Title: Arabidopsis thaliana At3g25290 Cytochrome b561 and DOMON domain-containing protein At3g25290

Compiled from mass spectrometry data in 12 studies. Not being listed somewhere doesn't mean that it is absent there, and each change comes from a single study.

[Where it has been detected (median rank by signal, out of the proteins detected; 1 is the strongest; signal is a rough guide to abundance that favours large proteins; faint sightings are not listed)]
root [no. 2200 of 6600 (5 studies, 1500 to 2800)]
dry seed [no. 1700 of 2800 (1 study)]
seedling [no. 2900 of 5100 (2 studies, 2200 to 3600)]
seed [no. 4300 of 7800 (1 study)]

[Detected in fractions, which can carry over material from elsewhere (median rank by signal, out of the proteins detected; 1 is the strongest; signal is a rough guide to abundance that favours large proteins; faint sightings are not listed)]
cultured cells, clathrin-coated vesicles [no. 180 of 3400 (1 study)]
root, plasma membrane [no. 350 of 4800 (1 study)]
seed, polysomes [no. 1100 of 5300 (1 study)]

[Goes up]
seeds of Arabidopsis thaliana accession Cvi-0 vs seeds of Arabidopsis thaliana accession Col-0 | Cvi-0 vs Col-0, imbibed seeds, polysomal fraction | 2.1× (n=3)
Arabidopsis thaliana Col-0 plants | nitrogen starvation vs control with nitrogen | 3.4× (n=4)
Arabidopsis thaliana plants | nitrogen starvation vs control with nitrogen, in atg5 knockout | 3.2× (n=4)
Arabidopsis thaliana plants | nitrogen starvation vs control with nitrogen, in atg7 knockout | 2.1× (n=4)
Arabidopsis thaliana plants | nitrogen starvation vs control with nitrogen, in atg8 nine-gene mutant | 3.1× (n=4)

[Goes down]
roots of 11-day-old Arabidopsis thaliana seedlings | 10 mM KNO3 vs 1 mM KNO3, in Col-0 wild type | 1.6× (n=4)
roots of 14-day-old Arabidopsis thaliana seedlings grown on MS Gelzan plates | proUBQ10::sfGFP-MfnG (OMY-producing) vs wild type | 2.4× (n=3)
seeds of Arabidopsis thaliana accession Col-0 | imbibed (48 h) vs after-ripened seeds, monosomal fraction | 7.6× (n=3)
seeds of Arabidopsis thaliana accession Col-0 | imbibed (48 h) vs freshly harvested seeds, polysomal fraction | 6.3× (n=3)
seeds of Arabidopsis thaliana accession Cvi-0 | imbibed (48 h) vs after-ripened seeds, monosomal fraction | 5.2× (n=3)
shoots of 15-day-old Arabidopsis thaliana seedlings | ctu2 mutant vs wild type | 1.7× (n=6)
Arabidopsis thaliana Col-0 plants | carbon starvation vs control with carbon | 1.7× (n=4)
Arabidopsis thaliana plants | carbon starvation vs control with carbon, in atg7 knockout | 1.7× (n=4)
Arabidopsis thaliana plants | carbon starvation vs control with carbon, in atg8 nine-gene mutant | 2.1× (n=4)